## Mvd (Diphosphomevalonate decarboxylase) in Mus musculus [Q99JF5]

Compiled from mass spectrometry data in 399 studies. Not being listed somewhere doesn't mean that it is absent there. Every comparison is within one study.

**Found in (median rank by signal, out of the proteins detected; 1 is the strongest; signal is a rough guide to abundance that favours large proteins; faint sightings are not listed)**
- retinal progenitor cells — #540 of 4700 (1 study)
- neural progenitor cells — #640 of 4600 (2 studies)
- pluripotent stem cells — #860 of 7000 (1 study)
- MutuDC cells — #860 of 6400 (1 study)
- primary neurons — #1100 of 9200 (1 study)
- cortical neurons (Mus musculus with West Nile virus) — #840 of 4800 (1 study)
- ML-1 cells — #1200 of 7000 (1 study)
- spinal cord stem cell cultures — #970 of 4900 (1 study)
- neural stem cells — #1100 of 6000 (2 studies, 590 to 1700)
- BMA3.1A7 cells — #1200 of 5500 (1 study)
- spermatocytes — #1400 of 7000 (1 study)
- IMG microglial cells — #1500 of 7700 (2 studies, 1300 to 1600)
- J774A.1 cells — #1300 of 5900 (1 study)
- cortical neurons — #1200 of 5200 (8 studies, middle half 900 to 1700)
- spermatogonia — #1300 of 5900 (2 studies, 1300 to 1400)
- astrocytes — #1500 of 6800 (2 studies, 840 to 2100)
- paw skin — #1500 of 6900 (2 studies, 1300 to 1600)
- immortalized macrophages — #1300 of 4900 (1 study)
- BV-2 cells — #1400 of 6000 (5 studies, 980 to 3400)
- cytotoxic T cells — #1600 of 6600 (5 studies, 1400 to 1600)
- intestinal organoids — #1300 of 4600 (3 studies, 1200 to 1600)
- activated T cells — #960 of 2300 (1 study)
- hippocampal neurons — #1700 of 7300 (2 studies, 770 to 2700)
- dorsal root ganglion — #1800 of 7900 (3 studies, 1300 to 3400)
- γδT17 cells — #1600 of 6100 (1 study)
- CGR8 cells — #1700 of 6000 (1 study)
- peripheral nerve — #1200 of 2900 (1 study)
- bone marrow-derived dendritic cells — #1200 of 3200 (1 study)
- macrophages — #1600 of 5500 (2 studies, 910 to 2400)
- sciatic nerve — #1700 of 5500 (6 studies, 570 to 3000)
- gastruloids — #1700 of 5000 (1 study)
- Hoxb8-derived neutrophils — #1500 of 3900 (1 study)
- lymph node T cells — #2000 of 7000 (1 study)
- iKras PDAC cells — #1700 of 5100 (1 study)
- spinal cord neural stem cells — #1800 of 5400 (1 study)
- neuroblastoma tumor — #2200 of 8200 (2 studies, 1600 to 2900)
- small cell lung cancer cells — #1900 of 5700 (1 study)
- N9 microglia — #2000 of 6300 (1 study)
- alveolar macrophages — #1600 of 4000 (1 study)
- posterior presomitic mesoderm — #2200 of 7400 (1 study)
- lens fiber cells — #1200 of 2300 (1 study)
- somites — #2200 of 7500 (1 study)
- cancer-associated fibroblasts — #1900 of 5500 (1 study)
- Pfa1 cells — #1700 of 4100 (1 study)
- large intestine — #2200 of 7300 (1 study)
- activated B cells — #2400 of 7800 (2 studies, 1300 to 3400)
- Ba/F3 cells — #1800 of 4300 (2 studies, 1700 to 1800)
- anterior presomitic mesoderm — #2300 of 7500 (1 study)
- embryonic stem cells — #1900 of 5100 (22 studies, middle half 1600 to 2400)
- AML12 cells — #2000 of 5600 (2 studies, 1800 to 2200)
- Th17 cells — #1500 of 3100 (1 study)
- RAW264.7 cells (Mus musculus with Streptococcus suis) — #1500 of 2800 (1 study)
- type II pneumocytes — #1100 of 1600 (1 study)
- ear dermis — #1200 of 2000 (1 study)
- LM3 cells — #2100 of 5800 (1 study)
- jejunum — #2300 of 6700 (2 studies, 2300 to 2400)
- small intestine — #2200 of 6000 (2 studies, 1900 to 2500)
- preosteoclasts — #2100 of 5600 (1 study)
- bone marrow-derived macrophages — #2200 of 6200 (8 studies, middle half 1800 to 2900)
- B16-F10 cells — #2500 of 7400 (1 study)
- granulosa cells — #1600 of 3200 (1 study)
- tenocytes — #2300 of 6200 (1 study)
- mIMCD3 cells — #2200 of 5400 (1 study)
- skin — #2100 of 5100 (2 studies, 1200 to 3100)
- brainstem — #2100 of 5000 (2 studies, 1400 to 2800)
- bone marrow-derived dendritic cells (Mus musculus with Murine coronavirus) — #1500 of 2600 (1 study)
- T-cell blasts — #1900 of 4100 (1 study)
- cerebellum — #2400 of 6000 (4 studies, 810 to 3900)
- liver — #2200 of 5300 (65 studies, middle half 1800 to 2700)
- C2C12 cells — #2400 of 6100 (2 studies, 1500 to 3200)
- colon — #1900 of 3900 (7 studies, 1200 to 2800)
- cortical cultures — #2000 of 4200 (1 study)
- CLU177 cells — #2000 of 4100 (1 study)
- cortical cultures (Mus musculus with Human alphaherpesvirus 1) — #2000 of 4100 (1 study)
- B cells — #2600 of 7000 (2 studies, 900 to 4300)
- spinal cord macrophages — #2800 of 8400 (1 study)
- lung neutrophils — #2000 of 4200 (1 study)
- kidney — #2400 of 5800 (20 studies, middle half 1700 to 2600)
- T cells — #2600 of 6800 (2 studies, 1300 to 3800)
- small intestine epithelium — #2000 of 4200 (2 studies, 2000 to 2100)
- lens — #1800 of 3200 (1 study)
- embryo head — #2700 of 7400 (1 study)
- primary hepatocytes — #2200 of 4900 (2 studies)
- pancreatic epithelial cells — #2300 of 5400 (1 study)
- colon epithelial cells — #2400 of 5800 (4 studies, 1700 to 3100)
- CD8+ T cells — #2600 of 6700 (12 studies, middle half 2000 to 3700)
- distal colon — #2500 of 6000 (1 study)
- cortex — #2700 of 6700 (1 study)
- Hoxb8 progenitor cells — #2300 of 4800 (1 study)
- cortico-hippocampal neurons — #2000 of 3800 (1 study)
- cultured microglia — #2800 of 7000 (1 study)
- embryonic fibroblasts — #2700 of 6400 (20 studies, middle half 2100 to 3500)
- neocortex — #2400 of 5100 (1 study)
- immortalized bone marrow-derived macrophages — #2400 of 5100 (3 studies, 1000 to 3100)
- NSC-34 cells — #2700 of 6300 (1 study)
- cultured hippocampal neurons — #2300 of 4400 (1 study)
- MH22a cells — #2700 of 6300 (1 study)
- calvarial osteoblasts — #2400 of 4800 (1 study)
- morula — #2000 of 3300 (1 study)
- head — #2600 of 5800 (1 study)
- RAW264.7 cells — #2500 of 5300 (3 studies, 1200 to 2900)
- kidney tubules — #2700 of 6100 (2 studies, 2500 to 3000)
- CD4+ T cells — #2900 of 6600 (6 studies, 1300 to 3900)
- round spermatids — #2800 of 6100 (2 studies, 2600 to 2900)
- naive CD4+ T cells — #2300 of 4200 (2 studies, 2100 to 2500)
- oocytes — #2500 of 4700 (2 studies)
- MEF cells — #2600 of 5100 (1 study)
- embryonic cerebral cortex — #2800 of 6200 (2 studies, 2400 to 3200)
- proximal colon — #2800 of 5900 (1 study)
- hippocampus — #3000 of 6700 (10 studies, middle half 2000 to 4000)
- Th2 cells — #3100 of 7200 (2 studies)
- pancreatic cancer organoids — #2700 of 5100 (1 study)
- mast cells — #3000 of 6600 (1 study)
- retina — #2900 of 6100 (5 studies, 2700 to 4100)
- Hepa 1-6 cells — #2900 of 6100 (2 studies, 2700 to 3200)
- forebrain — #3300 of 7600 (1 study)
- Paneth cells (Mus musculus with Salmonella enterica) — #2600 of 4600 (1 study)
- embryo — #2800 of 5400 (2 studies, 2700 to 3000)
- brown adipose tissue — #3000 of 6100 (3 studies, 2600 to 5000)
- Neuro-2a cells — #3300 of 7200 (2 studies, 1500 to 5200)
- spinal cord — #2300 of 3500 (3 studies, 1600 to 3100)
- Paneth cells — #2700 of 4600 (1 study)
- cerebral cortex — #3300 of 6800 (5 studies, 1200 to 4500)
- muscle — #2400 of 3500 (1 study)
- NIH-3T3 cells — #3000 of 5300 (6 studies, 910 to 3700)
- hematopoietic progenitor cells — #3300 of 6600 (1 study)
- intestinal epithelial cells — #3500 of 7300 (1 study)
- stomach — #3600 of 7700 (3 studies, 3600 to 3800)
- B16 cells — #3100 of 5600 (1 study)
- ileum — #3200 of 6100 (1 study)
- intestine — #3600 of 7800 (2 studies, 3100 to 4200)
- pancreatic cancer cells — #3500 of 7100 (1 study)
- C2C12 myotubes — #2500 of 3600 (3 studies, 1400 to 2900)
- NCU10K cells — #2500 of 3600 (1 study)
- lung fibroblasts — #3500 of 7100 (1 study)
- gonadal white adipocytes — #3700 of 7600 (1 study)
- gonadal adipose tissue — #3400 of 6400 (1 study)
- hepatocytes — #3500 of 6600 (3 studies, 2200 to 4400)
- testis — #3500 of 6600 (6 studies, 2500 to 3900)
- cortical astrocytes — #3500 of 6500 (1 study)
- brain — #3400 of 6000 (22 studies, middle half 2600 to 4300)
- fibroblasts — #3500 of 6400 (2 studies, 3200 to 3800)
- forebrain excitatory neurons — #3000 of 4700 (1 study)
- microglia — #3500 of 6200 (3 studies, 1700 to 4200)
- LLC cells — #3300 of 5500 (1 study)
- lung tumor — #3200 of 5000 (2 studies, 2500 to 3800)
- thalamus — #4200 of 8800 (1 study)
- splenic red pulp macrophages — #3600 of 6400 (1 study)
- prefrontal cortex — #3400 of 5600 (4 studies, 2800 to 4100)
- activated CD4+ T cells — #3100 of 4800 (1 study)
- muscle stem cells — #3800 of 6900 (1 study)
- skin fibroblasts — #3300 of 5400 (1 study)
- ovary — #3800 of 6900 (2 studies, 3600 to 4000)
- subcutaneous adipose tissue — #3700 of 6200 (2 studies, 2400 to 5000)
- spleen — #3800 of 6600 (5 studies, 1900 to 5500)
- pancreatic islets — #4300 of 8500 (2 studies)
- mammary xenograft tumor (Homo sapiens with Mus musculus) — #4300 of 8100 (1 study)
- colon (Mus musculus with Citrobacter rodentium) — #3300 of 4700 (1 study)
- nucleus accumbens — #3500 of 5400 (1 study)
- visceral adipose tissue — #3800 of 6400 (2 studies, 2500 to 5100)
- hypothalamus — #4000 of 7100 (2 studies, 4000 to 4100)
- epididymal white adipose tissue — #3800 of 6100 (2 studies, 3000 to 4500)
- neural retina — #3900 of 6200 (2 studies, 3700 to 4200)
- AML cells — #3700 of 5600 (1 study)
- blood progenitor cells — #4600 of 8300 (1 study)
- subcutaneous white adipose tissue — #4300 of 7100 (2 studies, 3600 to 5100)
- primary myoblasts — #4000 of 6000 (1 study)
- bone marrow — #4700 of 7600 (2 studies, 4200 to 5100)
- MIN6 cells — #4900 of 8300 (1 study)
- pancreas — #4600 of 7400 (2 studies, 4600 to 4700)
- cardiac outflow tract — #4200 of 6200 (1 study)
- lung — #4400 of 6800 (8 studies, middle half 3700 to 4900)
- colon epithelium (Mus musculus with Citrobacter rodentium) — #4300 of 6300 (1 study)
- striatum — #4400 of 6700 (4 studies, 2800 to 5400)
- glomeruli — #5600 of 9700 (1 study)
- thymus — #5400 of 8000 (1 study)

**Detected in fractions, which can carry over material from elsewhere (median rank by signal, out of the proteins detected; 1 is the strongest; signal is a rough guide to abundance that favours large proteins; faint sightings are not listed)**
- cortical neuron neurites, neurites — #430 of 4500 (1 study)
- cortical neuron soma, soma — #690 of 5800 (1 study)
- small intestinal epithelial cells, cytosol — #980 of 4900 (1 study)
- C2C12 cells, cytoplasm — #1500 of 6900 (1 study)
- bone marrow, cytoplasm — #1800 of 7300 (1 study)

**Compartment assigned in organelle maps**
- cytosol — liver
- cytoplasm — liver

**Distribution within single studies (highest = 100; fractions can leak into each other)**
- kidney 100, liver 75, brain 46
- BV-2 cells 100, cultured microglia 33, microglia 12
- liver 100, kidney 89, brain 42
- kidney 100, liver 85, large intestine 56, small intestine 40, down to lung 16
- fractions of neural stem cells: cytosol 100, whole 48, nucleus 4

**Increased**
- trametinib plus nintedanib (3 days) vs untreated, in secreted proteins in concentrated culture supernatant of mouse 9091 pancreatic cancer cells: 4.9x (n=3)
- LPS + IL-4 stimulation vs naive, in primary B cells from mouse lymph nodes, activated in culture: 11x (n=3)
- activated vs naive, in primary B cells from mouse lymph nodes: 5.1x (n=3)
- LPS and IL-4 (24 h) vs naive, in CD19+ B cells sorted from lymph nodes of adult C57BL/6 mice: 6.4x (n=3)
- TLR9 ligand added vs none, in wild-type B cells stimulated with anti-IgM and anti-CD40, in splenic CD23+ B cells from mice, purified and stimulated in vitro: 1.4x (n=4)
- anti-CD40 (40 h) vs naive, in B cells purified from lymph nodes of adult C57BL/6 mice: 2.4x (n=3)
- anti-CD40 + IL-4 (40 h) vs naive, in B cells purified from lymph nodes of adult C57BL/6 mice: 6.9x (n=3)
- anti-IgM (40 h) vs naive, in B cells purified from lymph nodes of adult C57BL/6 mice: 4.4x (n=3)
- anti-IgM + anti-CD40 (40 h) vs naive, in B cells purified from lymph nodes of adult C57BL/6 mice: 8.4x (n=3); this study has 2 more such comparisons
- sorafenib vs DMSO, in C2C12 mouse myotubes: 1.5x (n=3)
- 24 h starvation vs untreated, in cultured Kras-driven mouse cancer cells (PMXS vector control line): 1.4x (n=3)
- Hpb infection (day 14) vs naive, in mast cell ST2 cKO mice, in duodenum of adult MCPT5Cre x ST2f/f mast cell ST2 conditional knockout mice: 1.8x (n=4)
- 72 h of epiblast-like cell induction vs untreated, in mouse embryonic stem cells (E14TG2a) differentiated towards epiblast-like cells: 1.7x (n=4)
- Klhl13 and Dusp9 heterozygous deletion vs XX wild type, in female 1.8 XX mouse embryonic stem cells: 1.7x (n=6)
- wild-type LSD1 rescue vs Lsd1 knockout, in mouse CCE embryonic stem cells: 1.3x (n=4)
- catalytic-mutant LSD1 (A540E/K662A) rescue vs Lsd1 knockout, in mouse CCE embryonic stem cells: 1.3x (n=4)
- epiblast-like cells (48 h differentiation) vs naive embryonic stem cells, both wild type, in epiblast-like cells differentiated for 48 h from mouse J1 embryonic stem cells vs naive mouse J1 embryonic stem cells cultured in 2i/LIF: 3.1x (n=3)
- day 4 neutrophils vs day 0 progenitors, control cells, in neutrophils differentiated from mouse Hoxb8 cells for 4 days vs mouse Hoxb8 cell-derived progenitors, before differentiation: 2x (n=3)
- 4 weeks vs 1 week of age, in kidney of C57BL/6J mice: 1.9x (n=10)
- Apc/Smad4 intestinal cancer cachexia vs wild-type littermates, females, in liver of C57BL/6N-background mice: 1.3x (n=2)
- Apc/Smad4 intestinal cancer cachexia vs wild-type littermates, males, in liver of C57BL/6N-background mice: 1.3x (n=2)
- Coasy ASO vs control ASO, both on CDAHFD, in liver of mice: 2.2x (n=6)
- 4 weeks vs 1 week of age, in liver of C57BL/6J mice: 3.3x (n=10)
- lanifibranor (30 mg/kg, 21 days) vs vehicle, in liver of female Lal-/- (lysosomal acid lipase-deficient) mice: 1.9x (n=4)
- polypharmacy vs untreated control, in liver of aged male C57BL/6J mice: 3.2x (n=8)
- 450 mOsm/l medium vs 350 mOsm/l control, both at 37 °C, in quiescent primary lung fibroblasts from mice, grown to confluence in culture: 1.3x (n=2)
- IgE, IL-4 and IL-33 vs untreated, in cultured primary mouse mast cells: 1.7x (n=4)
- RNF185 shRNA knockdown vs empty pLKO vector control, in mouse prostate cancer MPC3 cells: quantified only in RNF185 knockdown (n=3)
- P0 vs E17, in neocortex lysate of CD-1 mice: 1.7x (n=3)
- anoxia vs normoxia, both in soft collagen matrix, in NIH 3T3 mouse fibroblasts embedded in 3D collagen type I matrices: 1.6x (n=3)
- fluvastatin pre-treatment vs none, both LPS + IL-4 in normal medium, in splenic B cells from adult C57BL/6J mice: 2.2x (n=4)
- cholesterol-free vs normal medium, both LPS + IL-4, in splenic B cells from adult C57BL/6J mice: 1.7x (n=4)
- cold (5 °C) vs thermoneutral (30 °C), 3 weeks, in subcutaneous white adipose tissue of male C57BL/6J mice: 2.5x (n=5)
- corneal abrasion (18 h) vs basal, in Pax6+/+ mice, in tears of adult female mice: 2.4x (n=5)

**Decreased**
- Eif4a1 knockout vs wild type, in splenic B cells from Cd23-cre mice activated for 24 h on CD40L-expressing feeder cells with IL-4: 3.4x (n=3)
- MYCi361 vs untreated, both activated, in primary B cells from mouse lymph nodes: 1.8x (n=3)
- mTOR inhibitor (5 days) vs normal E4.5, in single pre-implantation mouse embryos: 1.8x (n=4)
- 4 weeks vs 1 week of age, in brain of C57BL/6J mice: 3.2x (n=9)
- CD3/CD28 activation for 24 h vs non-stimulated, empty vector, in primary CD4+ T cells from mice transduced with an empty vector: 1.8x (n=4)
- CD3/CD28 activation for 48 h vs non-stimulated, empty vector, in primary CD4+ T cells from mice transduced with an empty vector: 2.2x (n=4)
- NAE1 knockout vs wild type, in activated CD8+ T cells from mice: 3.2x (n=4)
- Usp30 knockout vs wild type, IL-2 maintained, in in vitro activated cytotoxic T lymphocytes from mouse, maintained in IL-2: 1.9x (n=4)
- Usp30 knockout vs wild type, both restimulated with anti-CD3 for 4.5 h, in in vitro activated cytotoxic T lymphocytes from mouse, maintained in IL-2: 1.7x (n=4)
- Usp30 knockout vs wild type, both restimulated with anti-CD3 for 4.5 h plus cycloheximide, in in vitro activated cytotoxic T lymphocytes from mouse, maintained in IL-2: 1.9x (n=4)
- CYLD-deficient vs wild-type, day 3 of reprogramming, in mouse embryonic fibroblasts and early iPSC colonies during reprogramming with Yamanaka factors: 1.6x (n=3)
- CYLD-deficient vs wild-type, day 4 of reprogramming, in mouse embryonic fibroblasts and early iPSC colonies during reprogramming with Yamanaka factors: 2.1x (n=3)
- CLPP siRNA vs non-targeting control siRNA, in mouse embryonic fibroblasts: 1.6x (n=4)
- serum/LIF steady state vs 2iL ground state, in mouse E14Tg2a embryonic stem cells: 2x (n=3)
- Lsd1 knockout vs wild type, in mouse CCE embryonic stem cells: 1.3x (n=4)
- Ctu1 knockout vs control, both with 50 nM rapamycin, in mouse EPP2 pancreatic cancer cells with doxycycline-induced Cas9: 1.6x (n=5)
- Elp3 knockout vs control, both with 50 nM rapamycin, in mouse EPP2 pancreatic cancer cells with doxycycline-induced Cas9: 1.6x (n=5)
- LPS (24 h) vs untreated, in MARCKS knockout cells, in immortalized mouse macrophages with CRISPR MARCKS knockout: 1.6x (n=3)
- unilateral ureteral obstruction vs sham operation, in kidney of adult mice: 1.5x (n=5)
- CDAHFD vs regular chow, in liver of mice: 2x (n=6)
- 2% cholesterol vs none, both Coasy ASO on CDAHFD, in liver of mice: 9.3x (n=6)
- advanced NASH (fibrotic) vs normal, in liver of mice: 1.7x (n=8)
- deprescribed polypharmacy vs continued polypharmacy, in liver of aged male C57BL/6J mice: 4x (n=8)
- partial hepatectomy vs control, in liver of mice: 1.9x (n=7)
- HCC recurrence vs no recurrence, in distant normal liver tissue of mice with hepatocellular carcinoma: 1.5x (n=7)
- high-fat diet vs normal chow diet, in liver of mice: 2.3x (n=8)
- poly(I:C) (10 µg/ml, 24 h) vs untrained, in macrophages differentiated in culture from mouse Hoxb8 progenitors with M-CSF: 1.8x (n=4)
- tirapazamine-resistant subline (kept in 5 µM tirapazamine) vs parental line, in mouse MH22a hepatoma cells: 1.7x (n=3)
- 4F mini-oocytes (day 21) vs in vivo fully grown oocytes, in oocyte-like cells (mini-oocytes) induced in culture from mouse embryonic stem cells vs fully grown oocytes collected from ovaries of mice: 1.5x (n=3)
- 14-week-old vs 4-week-old females, in sciatic nerve of C57BL/6J mice: 2.8x (n=3)
- spared nerve injury vs sham surgery, 14 days after, in sciatic nerve of 4-week-old male mice: 1.6x (n=6)
- zygotene vs leptotene spermatocytes, in sorted male germ cells from mouse testis: 1.6x (n=3)
- hypoxia vs normoxia, wild type, in murine T cells: 2.3x (n=4)
- Stat3 S727 mutant vs wild type, in in vitro differentiated Th17 T cells from mouse: 2x (n=4)

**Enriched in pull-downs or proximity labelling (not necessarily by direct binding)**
- HRP-coated E. coli phagosome labeling vs unlabeled E. coli control, in phagosome lumen proximity-labeling pull-downs from immortalized mouse bone marrow-derived macrophages: quantified only in HRP E. coli (n=3)

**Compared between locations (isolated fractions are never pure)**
- MoVes vs large EVs, in extracellular vesicles from mouse 4T1 breast cancer cells: 5.2x lower (n=3)
- brain capillary fraction vs whole brain lysate, in Mus musculus: 4.3x lower (n=4)
- distal vs proximal colon epithelium, in Mus musculus: 1.7x higher (n=4)
- kidney vs brain, in Mus musculus: 2.1x higher (n=2)
- liver vs brain, in Mus musculus: 1.6x higher (n=2)
- liver vs brain, in Mus musculus: 2.4x higher (n=2)
- nucleus vs whole cell input, in mouse neural stem cells: 12x lower (n=4)
- nucleus vs cytosol, in mouse neural stem cells: 27x lower (n=4)
- pDC vs cDC1, in Mus musculus: 2.9x higher (n=4)
- pDC vs cDC2, in Mus musculus: 2.9x higher (n=4)
- TIS vs parental cell lysate, in Mus musculus T-cell blasts: quantified only in CD4 T cells (n=3)